U11/U12 small nuclear ribonucleoprotein 25 kDa protein (SNRNP25) in Homo sapiens

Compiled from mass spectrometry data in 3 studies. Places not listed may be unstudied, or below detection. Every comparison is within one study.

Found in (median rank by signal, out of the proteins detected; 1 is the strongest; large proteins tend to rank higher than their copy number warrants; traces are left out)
T-REx-293 cells — #3400 of 8900 (1 study)
Merkel cell carcinoma xenograft tumor (Homo sapiens with Mus musculus) — #7000 of 11000 (1 study)

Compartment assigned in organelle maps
nucleus — NCI-H1568 cells, NCI-H727 cells